== murE (UDP-N-acetylmuramoyl-L-alanyl-D-glutamate--2,6-diaminopimelate ligase), Akkermansia muciniphila ==

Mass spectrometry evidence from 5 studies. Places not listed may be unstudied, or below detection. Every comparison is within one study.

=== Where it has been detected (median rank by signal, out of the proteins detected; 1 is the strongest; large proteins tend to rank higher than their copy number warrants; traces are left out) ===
  cultured cells: no. 220 of 1400 (3 studies, 200 to 470)

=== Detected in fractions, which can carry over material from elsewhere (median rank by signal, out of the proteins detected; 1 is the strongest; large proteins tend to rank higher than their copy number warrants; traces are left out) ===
  cultured cells, extracellular vesicles: no. 160 of 1200 (1 study)

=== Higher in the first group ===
  added Akkermansia muciniphila vs Bacteroides caecimuris alone, in control mice [feces of gnotobiotic mice colonized with Bacteroides caecimuris]: quantified only in wild type, +Akkermansia (n=6)

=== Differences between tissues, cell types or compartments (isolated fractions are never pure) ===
  extracellular vesicles vs EV-free supernatant [secreted fractions of Akkermansia muciniphila culture medium]: 2.8x higher (n=3)